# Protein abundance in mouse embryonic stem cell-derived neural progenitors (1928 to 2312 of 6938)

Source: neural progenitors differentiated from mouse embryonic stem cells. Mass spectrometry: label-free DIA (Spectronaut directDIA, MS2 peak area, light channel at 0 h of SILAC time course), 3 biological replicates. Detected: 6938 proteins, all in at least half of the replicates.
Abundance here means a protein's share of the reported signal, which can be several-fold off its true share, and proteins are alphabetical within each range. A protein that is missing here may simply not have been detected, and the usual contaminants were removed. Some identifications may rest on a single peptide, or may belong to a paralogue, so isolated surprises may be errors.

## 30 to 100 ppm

| gene name | protein |
| --- | --- |
| Aatf | Protein AATF |
| Abcb7 | Iron-sulfur clusters transporter ABCB7, mitochondrial |
| Acaa2 | 3-ketoacyl-CoA thiolase, mitochondrial |
| Acadl | Long-chain specific acyl-CoA dehydrogenase, mitochondrial |
| Acot13 | Acyl-coenzyme A thioesterase 13 |
| Acot7 | Cytosolic acyl coenzyme A thioester hydrolase |
| Acsf2 | Medium-chain acyl-CoA ligase ACSF2, mitochondrial |
| Acsl3 | Fatty acid CoA ligase Acsl3 |
| Ada | Adenosine deaminase |
| Add1 | Alpha-adducin |
| Adprs | ADP-ribosylhydrolase ARH3 |
| Afg2a | ATPase family gene 2 protein homolog A |
| Afg3l1 | Mitochondrial inner membrane m-AAA protease component AFG3L1 |
| Afg3l2 | Mitochondrial inner membrane m-AAA protease component AFG3L2 |
| Agk | Acylglycerol kinase, mitochondrial |
| Ahcyl1 | S-adenosylhomocysteine hydrolase-like protein 1 |
| Aif1l | Allograft inflammatory factor 1-like |
| Ak3 | GTP:AMP phosphotransferase AK3, mitochondrial |
| Akr1e2 | 1,5-anhydro-D-fructose reductase |
| Akr7a2 | Aflatoxin B1 aldehyde reductase member 2 |
| Amt | Aminomethyltransferase, mitochondrial |
| Anapc1 | Anaphase-promoting complex subunit 1 |
| Anapc4 | Anaphase-promoting complex subunit 4 |
| Anapc5 | Anaphase-promoting complex subunit 5 |
| Anapc7 | Anaphase-promoting complex subunit 7 |
| Ank3 | Ankyrin-3 |
| Arfgap2 | ADP-ribosylation factor GTPase-activating protein 2 |
| Arhgef1 | Rho guanine nucleotide exchange factor 1 |
| Arhgef2 | Rho guanine nucleotide exchange factor 2 |
| Arid3a | AT-rich interactive domain-containing protein 3A |
| Arih1 | E3 ubiquitin-protein ligase ARIH1 |
| Arl1 | ADP-ribosylation factor-like protein 1 |
| Arl2bp | ADP-ribosylation factor-like protein 2-binding protein |
| Armc1 | Armadillo repeat-containing protein 1 |
| Arrb2 | Beta-arrestin-2 |
| Aspscr1 | Tether containing UBX domain for GLUT4 |
| Atm | Serine-protein kinase ATM |
| Atp6v1c1 | V-type proton ATPase subunit C 1 |
| Atp6v1d | V-type proton ATPase subunit D |
| Atxn2 | Ataxin-2 |
| Bak1 | Bcl-2 homologous antagonist/killer |
| Baz2a | Bromodomain adjacent to zinc finger domain protein 2A |
| Bcl7a | B-cell CLL/lymphoma 7 protein family member A |
| Blvrb | Flavin reductase (NADPH) |
| Bnip1 | Vesicle transport protein SEC20 |
| Bpnt1 | 3'(2'),5'-bisphosphate nucleotidase 1 |
| Ca14 | Carbonic anhydrase 14 |
| Cab39 | Calcium-binding protein 39 |
| Cabs1 | Calcium-binding and spermatid-specific protein 1 |
| Carnmt1 | Carnosine N-methyltransferase |
| Cbx2 | Chromobox protein homolog 2 |
| Ccdc47 | PAT complex subunit CCDC47 |
| Ccdc88a | Girdin |
| Cdca7l | Cell division cycle-associated 7-like protein |
| Cds2 | Phosphatidate cytidylyltransferase 2 |
| Cenpa | Histone H3-like centromeric protein A |
| Chchd2 | Coiled-coil-helix-coiled-coil-helix domain-containing protein 2 |
| Chchd5 | Coiled-coil-helix-coiled-coil-helix domain-containing protein 5 |
| Chd7 | Chromodomain-helicase-DNA-binding protein 7 |
| Chd8 | Chromodomain-helicase-DNA-binding protein 8 |
| Chek1 | Serine/threonine-protein kinase Chk1 |
| Chmp1b1 | Charged multivesicular body protein 1B1 |
| Chmp2a | Charged multivesicular body protein 2a |
| Cnot10 | CCR4-NOT transcription complex subunit 10 |
| Cnot3 | CCR4-NOT transcription complex subunit 3 |
| Cnot9 | CCR4-NOT transcription complex subunit 9 |
| Coa7 | Cytochrome c oxidase assembly factor 7 |
| Cox17 | Cytochrome c oxidase copper chaperone |
| Cryz | Quinone oxidoreductase |
| Cryzl1 | Quinone oxidoreductase-like protein 1 |
| Cstb | Cystatin-B |
| Cstf1 | Cleavage stimulation factor subunit 1 |
| Ctc1 | CST complex subunit CTC1 |
| Ctcf | Transcriptional repressor CTCF |
| Ctdp1 | RNA polymerase II subunit A C-terminal domain phosphatase |
| Ctr9 | RNA polymerase-associated protein CTR9 homolog |
| Cul4a | Cullin-4A |
| Cwc22 | Pre-mRNA-splicing factor CWC22 homolog |
| Cwc27 | Spliceosome-associated protein CWC27 homolog |
| Cyrib | CYFIP-related Rac1 interactor B |
| Czib | CXXC motif containing zinc binding protein |
| D8Ertd738e | Leydig cell tumor 10 kDa protein homolog |
| Dap3 | Small ribosomal subunit protein mS29 |
| Dars2 | Aspartate--tRNA ligase, mitochondrial |
| Dcaf13 | DDB1- and CUL4-associated factor 13 |
| Ddah1 | N(G),N(G)-dimethylarginine dimethylaminohydrolase 1 |
| Ddx10 | Probable ATP-dependent RNA helicase DDX10 |
| Ddx31 | ATP-dependent DNA helicase DDX31 |
| Dhcr24 | Delta(24)-sterol reductase |
| Dhodh | Dihydroorotate dehydrogenase (quinone), mitochondrial |
| Dhrs4 | Dehydrogenase/reductase SDR family member 4 |
| Dimt1 | Dimethyladenosine transferase |
| Dmap1 | DNA methyltransferase 1-associated protein 1 |
| Dna2 | DNA replication ATP-dependent helicase/nuclease DNA2 |
| Dnaaf10 | Dynein axonemal assembly factor 10 |
| Dnaja3 | DnaJ homolog subfamily A member 3, mitochondrial |
| Dnajb1 | DnaJ homolog subfamily B member 1 |
| Dnajc11 | DnaJ homolog subfamily C member 11 |
| Dnajc19 | Mitochondrial import inner membrane translocase subunit TIM14 |
| Dock7 | Dedicator of cytokinesis protein 7 |
| Dpm1 | Dolichol-phosphate mannosyltransferase subunit 1 |
| Drap1 | Dr1-associated corepressor |
| Dtd2 | D-aminoacyl-tRNA deacylase 2 |
| Dync1li2 | Cytoplasmic dynein 1 light intermediate chain 2 |
| Echdc1 | Ethylmalonyl-CoA decarboxylase |
| Eed | Polycomb protein EED |
| Eefsec | Selenocysteine-specific elongation factor |
| Ehmt1 | Histone-lysine N-methyltransferase EHMT1 |
| Eif2b1 | Translation initiation factor eIF2B subunit alpha |
| Eif2d | Eukaryotic translation initiation factor 2D |
| Eif4ebp1 | Eukaryotic translation initiation factor 4E-binding protein 1 |
| Elavl4 | ELAV-like protein 4 |
| Emb | Embigin |
| Emc6 | ER membrane protein complex subunit 6 |
| Eml1 | Echinoderm microtubule-associated protein-like 1 |
| Epb41 | Protein 4.1 |
| Ercc6l | DNA excision repair protein ERCC-6-like |
| Erlin2 | Erlin-2 |
| Ero1a | ERO1-like protein alpha |
| Exoc3 | Exocyst complex component 3 |
| F11r | Junctional adhesion molecule A |
| Faf2 | FAS-associated factor 2 |
| Fdft1 | Squalene synthase |
| Fmr1 | Fragile X messenger ribonucleoprotein 1 |
| Fsaf1 | 40S small subunit processome assembly factor 1 |
| Fundc2 | FUN14 domain-containing protein 2 |
| Fzd2 | Frizzled-2 |
| Gaa | Lysosomal alpha-glucosidase |
| Gadd45gip1 | Large ribosomal subunit protein mL64 |
| Gcat | 2-amino-3-ketobutyrate coenzyme A ligase, mitochondrial |
| Gfpt2 | Glutamine--fructose-6-phosphate aminotransferase [isomerizing] 2 |
| Gins2 | DNA replication complex GINS protein PSF2 |
| Git2 | ARF GTPase-activating protein GIT2 |
| Glmp | Glycosylated lysosomal membrane protein |
| Glrx5 | Glutaredoxin-related protein 5, mitochondrial |
| Gmpr2 | GMP reductase 2 |
| Gna11 | Guanine nucleotide-binding protein subunit alpha-11 |
| Gnaq | Guanine nucleotide-binding protein G(q) subunit alpha |
| Gnl2 | Nucleolar GTP-binding protein 2 |
| Gorasp2 | Golgi reassembly-stacking protein 2 |
| Gpatch8 | G patch domain-containing protein 8 |
| Gpd1l | Glycerol-3-phosphate dehydrogenase 1-like protein |
| Grcc10 | Protein C10 |
| Gsk3b | Glycogen synthase kinase-3 beta |
| Gstp1 | Glutathione S-transferase P 1 |
| Gtf2b | Transcription initiation factor IIB |
| Gtf3c1 | General transcription factor 3C polypeptide 1 |
| H2ac20/Hist2h2aa1 | Histone H2A type 2-C |
| Hdac2 | Histone deacetylase 2 |
| Hddc2 | 5'-deoxynucleotidase HDDC2 |
| Hgh1 | Protein HGH1 homolog |
| Hk1 | Hexokinase-1 |
| Hrob | Homologous recombination OB-fold protein |
| Hsdl1 | Inactive hydroxysteroid dehydrogenase-like protein 1 |
| Hspa4l | Heat shock 70 kDa protein 4L |
| Hspbap1 | HSPB1-associated protein 1 |
| Hspbp1 | Hsp70-binding protein 1 |
| Ilkap | Integrin-linked kinase-associated serine/threonine phosphatase 2C |
| Ints1 | Integrator complex subunit 1 |
| IntS13 | Integrator complex subunit 13 |
| Iws1 | Protein IWS1 homolog |
| Kif1a | Kinesin-like protein KIF1A |
| Kif1b | Kinesin-like protein KIF1B |
| Klc4 | Kinesin light chain 4 |
| Knop1 | Lysine-rich nucleolar protein 1 |
| Kpna4 | Importin subunit alpha-3 |
| Krt19 | Keratin, type I cytoskeletal 19 |
| Kti12 | Protein KTI12 homolog |
| Lamb1 | Laminin subunit beta-1 |
| Ldlr | Low-density lipoprotein receptor |
| Lig3 | DNA ligase 3 |
| Lin28b | Protein lin-28 homolog B |
| Llgl1 | Lethal(2) giant larvae protein homolog 1 |
| Lpcat1 | Lysophosphatidylcholine acyltransferase 1 |
| Lsm14b | Protein LSM14 homolog B |
| Lsm2 | U6 snRNA-associated Sm-like protein LSm2 |
| Lzic | Protein LZIC |
| Map7d1 | MAP7 domain-containing protein 1 |
| Mastl | Serine/threonine-protein kinase greatwall |
| Max | Protein max |
| Mbd3 | Methyl-CpG-binding domain protein 3 |
| Mdp1 | Magnesium-dependent phosphatase 1 |
| Meis2 | Homeobox protein Meis2 |
| Memo1 | Protein MEMO1 |
| Mesd | LRP chaperone MESD |
| Mest | Mesoderm-specific transcript protein |
| Mettl16 | RNA N(6)-adenosine-methyltransferase METTL16 |
| Mettl2 | tRNA N(3)-cytidine methyltransferase METTL2 |
| Mlh1 | DNA mismatch repair protein Mlh1 |
| Mmut | Methylmalonyl-CoA mutase, mitochondrial |
| Mob4 | MOB-like protein phocein |
| Mre11 | Double-strand break repair protein MRE11 |
| Mrpl21 | Large ribosomal subunit protein bL21m |
| Mrpl28 | Large ribosomal subunit protein bL28m |
| Mrpl38 | Large ribosomal subunit protein mL38 |
| Mrpl44 | Large ribosomal subunit protein mL44 |
| Mrpl47 | Large ribosomal subunit protein uL29m |
| Mrpl50 | Large ribosomal subunit protein mL50 |
| Mrpl57 | Large ribosomal subunit protein mL63 |
| Mrpl9 | Large ribosomal subunit protein bL9m |
| Mrps31 | Small ribosomal subunit protein mS31 |
| Mrps5 | Small ribosomal subunit protein uS5m |
| Mrps9 | Small ribosomal subunit protein uS9m |
| Msto1 | Protein misato homolog 1 |
| Mtx1 | Metaxin-1 |
| Mydgf | Myeloid-derived growth factor |
| Myot | Myotilin |
| Naa16 | N-alpha-acetyltransferase 16, NatA auxiliary subunit |
| Naa35 | N-alpha-acetyltransferase 35, NatC auxiliary subunit |
| Ncbp1 | Nuclear cap-binding protein subunit 1 |
| Ncbp2 | Nuclear cap-binding protein subunit 2 |
| Nckap1 | Nck-associated protein 1 |
| Ndrg3 | Protein NDRG3 |
| Ndufa2 | NADH dehydrogenase [ubiquinone] 1 alpha subcomplex subunit 2 |
| Ndufb10 | NADH dehydrogenase [ubiquinone] 1 beta subcomplex subunit 10 |
| Ndufb4 | NADH dehydrogenase [ubiquinone] 1 beta subcomplex subunit 4 |
| Ndufb6 | NADH dehydrogenase [ubiquinone] 1 beta subcomplex subunit 6 |
| Ndufb9 | NADH dehydrogenase [ubiquinone] 1 beta subcomplex subunit 9 |
| Necap1 | Adaptin ear-binding coat-associated protein 1 |
| Nelfb | Negative elongation factor B |
| Neu1 | Sialidase-1 |
| Nfs1 | Cysteine desulfurase |
| Nfu1 | NFU1 iron-sulfur cluster scaffold homolog, mitochondrial |
| Ngdn | Neuroguidin |
| Nop53 | Ribosome biogenesis protein NOP53 |
| Npm3 | Nucleoplasmin-3 |
| Nrf1 | Nuclear respiratory factor 1 |
| Nsa2 | Ribosome biogenesis protein NSA2 homolog |
| Nsmce3 | Non-structural maintenance of chromosomes element 3 homolog |
| Nt5c3b | 7-methylguanosine phosphate-specific 5'-nucleotidase |
| Ntmt1 | N-terminal Xaa-Pro-Lys N-methyltransferase 1 |
| Nup58 | Nucleoporin p58/p45 |
| Nvl | Nuclear valosin-containing protein-like |
| Ociad1 | OCIA domain-containing protein 1 |
| Opa1 | Dynamin-like GTPase OPA1, mitochondrial |
| Orc1 | Origin recognition complex subunit 1 |
| Orc2 | Origin recognition complex subunit 2 |
| Otud4 | OTU domain-containing protein 4 |
| Oxa1l | Mitochondrial inner membrane protein OXA1L |
| P4ha1 | Prolyl 4-hydroxylase subunit alpha-1 |
| Pals2 | Protein PALS2 |
| Papola | Poly(A) polymerase alpha |
| Papss1 | Bifunctional 3'-phosphoadenosine 5'-phosphosulfate synthase 1 |
| Pcca | Propionyl-CoA carboxylase alpha chain, mitochondrial |
| Pcyox1l | Prenylcysteine oxidase 1-like |
| Pcyt2 | Ethanolamine-phosphate cytidylyltransferase |
| Pdhx | Pyruvate dehydrogenase protein X component, mitochondrial |
| Pdk1 | [Pyruvate dehydrogenase (acetyl-transferring)] kinase isozyme 1, mitochondrial |
| Pdlim1 | PDZ and LIM domain protein 1 |
| Pdxdc1 | Pyridoxal-dependent decarboxylase domain-containing protein 1 |
| Pea15 | Astrocytic phosphoprotein PEA-15 |
| Pfn2 | Profilin-2 |
| Pgm1 | Phosphoglucomutase-1 |
| Picalm | Phosphatidylinositol-binding clathrin assembly protein |
| Pkn1 | Serine/threonine-protein kinase N1 |
| Pla2g15 | Lysosomal phospholipase A and acyltransferase |
| Pld3 | 5'-3' exonuclease PLD3 |
| Pmm1 | Phosphomannomutase 1 |
| Poglut2 | Protein O-glucosyltransferase 2 |
| Polr1a | DNA-directed RNA polymerase I subunit RPA1 |
| Polr2g | DNA-directed RNA polymerase II subunit RPB7 |
| Pphln1 | Periphilin-1 |
| Ppm1a | Protein phosphatase 1A |
| Ppp1r10 | Serine/threonine-protein phosphatase 1 regulatory subunit 10 |
| Ppp2r5c | Serine/threonine-protein phosphatase 2A 56 kDa regulatory subunit gamma isoform |
| Ppp4r1 | Serine/threonine-protein phosphatase 4 regulatory subunit 1 |
| Ppp4r2 | Serine/threonine-protein phosphatase 4 regulatory subunit 2 |
| Ppp6c | Serine/threonine-protein phosphatase 6 catalytic subunit |
| Praf2 | PRA1 family protein 2 |
| Prim1 | DNA primase small subunit |
| Prps2 | Ribose-phosphate pyrophosphokinase 2 |
| Prune1 | Exopolyphosphatase PRUNE1 |
| Psmc3ip | Homologous-pairing protein 2 homolog |
| Ptpn11 | Tyrosine-protein phosphatase non-receptor type 11 |
| Ptpn21 | Tyrosine-protein phosphatase non-receptor type 21 |
| Pus7 | Pseudouridylate synthase 7 homolog |
| Pycr1 | Pyrroline-5-carboxylate reductase 1, mitochondrial |
| Pycr3 | Pyrroline-5-carboxylate reductase 3 |
| Q80WR5 | UPF0688 protein C1orf174 homolog |
| Q9D937 | Uncharacterized protein C11orf98 homolog |
| Rab3d | Ras-related protein Rab-3D |
| Rab9a | Ras-related protein Rab-9A |
| Rabggta | Geranylgeranyl transferase type-2 subunit alpha |
| Rad21 | Double-strand-break repair protein rad21 homolog |
| Rap1gds1 | Rap1 GTPase-GDP dissociation stimulator 1 |
| Rap2b | Ras-related protein Rap-2b |
| Rbbp9 | Serine hydrolase RBBP9 |
| Rbm42 | RNA-binding protein 42 |
| Rcn2 | Reticulocalbin-2 |
| Rexo4 | RNA exonuclease 4 |
| Rhot1 | Mitochondrial Rho GTPase 1 |
| Riox2 | Ribosomal oxygenase 2 |
| Rnaseh2b | Ribonuclease H2 subunit B |
| Rnf114 | E3 ubiquitin-protein ligase RNF114 |
| Rpp25l | Ribonuclease P protein subunit p25-like protein |
| Rprd1b | Regulation of nuclear pre-mRNA domain-containing protein 1B |
| Rrp1b | Ribosomal RNA processing protein 1 homolog B |
| Rrp8 | Ribosomal RNA-processing protein 8 |
| Rtf1 | RNA polymerase-associated protein RTF1 homolog |
| Rufy3 | Protein RUFY3 |
| Sacm1l | Phosphatidylinositol-3-phosphatase SAC1 |
| Scaf8 | SR-related and CTD-associated factor 8 |
| Scd1 | Acyl-CoA desaturase 1 |
| Sec23a | Protein transport protein Sec23A |
| Sec62 | Translocation protein SEC62 |
| Serpinb6 | Serpin B6 |
| Setx | Probable helicase senataxin |
| Slc16a3 | Monocarboxylate transporter 4 |
| Slc25a15 | Mitochondrial ornithine transporter 1 |
| Slc7a6os | Probable RNA polymerase II nuclear localization protein SLC7A6OS |
| Smpd4 | Sphingomyelin phosphodiesterase 4 |
| Snx27 | Sorting nexin-27 |
| Spout1 | 28S rRNA (uridine-N(3))-methyltransferase |
| Srsf10 | Serine/arginine-rich splicing factor 10 |
| Ssu72 | RNA polymerase II subunit A C-terminal domain phosphatase SSU72 |
| Stk24 | Serine/threonine-protein kinase 24 |
| Stn1 | CST complex subunit STN1 |
| Strn4 | Striatin-4 |
| Tab1 | TGF-beta-activated kinase 1 and MAP3K7-binding protein 1 |
| Tax1bp3 | Tax1-binding protein 3 |
| Tbcc | Tubulin-specific chaperone C |
| Tbcd | Tubulin-specific chaperone D |
| Tbl1xr1 | F-box-like/WD repeat-containing protein TBL1XR1 |
| Thoc6 | THO complex subunit 6 homolog |
| Timeless | Protein timeless homolog |
| Timm8a1 | Mitochondrial import inner membrane translocase subunit Tim8 A |
| Timm9 | Mitochondrial import inner membrane translocase subunit Tim9 |
| Tipin | TIMELESS-interacting protein |
| Tiprl | TIP41-like protein |
| Tk1 | Thymidine kinase, cytosolic |
| Tle1 | Transducin-like enhancer protein 1 |
| Tma16 | Translation machinery-associated protein 16 |
| Tmem161a | Transmembrane protein 161A |
| Tmem167a | Protein kish-A |
| Tmem209 | Transmembrane protein 209 |
| Tmod3 | Tropomodulin-3 |
| Tom1 | Target of Myb1 membrane trafficking protein |
| Tp53bp1 | TP53-binding protein 1 |
| Tpmt | Thiopurine S-methyltransferase |
| Tra2a | Transformer-2 protein homolog alpha |
| Trappc5 | Trafficking protein particle complex subunit 5 |
| Trmt5 | tRNA (guanine(37)-N(1))-methyltransferase |
| Trp53i11 | Tumor protein p53-inducible protein 11 |
| Tsnax | Translin-associated protein X |
| Tspan6 | Tetraspanin-6 |
| Ttc27 | Tetratricopeptide repeat protein 27 |
| Tubgcp2 | Gamma-tubulin complex component 2 |
| Ube2o | (E3-independent) E2 ubiquitin-conjugating enzyme UBE2O |
| Ublcp1 | Ubiquitin-like domain-containing CTD phosphatase 1 |
| Ubr4 | E3 ubiquitin-protein ligase UBR4 |
| Ubr7 | Putative E3 ubiquitin-protein ligase UBR7 |
| Ufc1 | Ubiquitin-fold modifier-conjugating enzyme 1 |
| Ufl1 | E3 UFM1-protein ligase 1 |
| Ugp2 | UTP--glucose-1-phosphate uridylyltransferase |
| Upf2 | Regulator of nonsense transcripts 2 |
| Urod | Uroporphyrinogen decarboxylase |
| Uso1 | General vesicular transport factor p115 |
| Usp4 | Ubiquitin carboxyl-terminal hydrolase 4 |
| Vamp7 | Vesicle-associated membrane protein 7 |
| Vasp | Vasodilator-stimulated phosphoprotein |
| Vma21 | Vacuolar ATPase assembly integral membrane protein Vma21 |
| Vta1 | Vacuolar protein sorting-associated protein VTA1 homolog |
| Wapl | Wings apart-like protein homolog |
| Wasl | Actin nucleation-promoting factor WASL |
| Wdr6 | tRNA (34-2'-O)-methyltransferase regulator WDR6 |
| Wdr74 | WD repeat-containing protein 74 |
| Wdr76 | WD repeat-containing protein 76 |
| Wiz | Protein Wiz |
| Wls | Protein wntless homolog |
| Wrap73 | WD repeat-containing protein WRAP73 |
| Yes1 | Tyrosine-protein kinase Yes |
| Yipf1 | Protein YIPF1 |
| Yme1l1 | ATP-dependent zinc metalloprotease YME1L1 |
| Zc3h13 | Zinc finger CCCH domain-containing protein 13 |
| Zc3h14 | Zinc finger CCCH domain-containing protein 14 |
| Zc3h4 | Zinc finger CCCH domain-containing protein 4 |
| Zfr | Zinc finger RNA-binding protein |
| Zmym2 | Zinc finger MYM-type protein 2 |
| Zmym4 | Zinc finger MYM-type protein 4 |
| Znf219 | Zinc finger protein 219 |
| Znf512 | Zinc finger protein 512 |
| Znf516 | Zinc finger protein 516 |
| Znf532 | Zinc finger protein 532 |
| Znf622 | Cytoplasmic 60S subunit biogenesis factor ZNF622 |
| Znhit6 | Box C/D snoRNA protein 1 |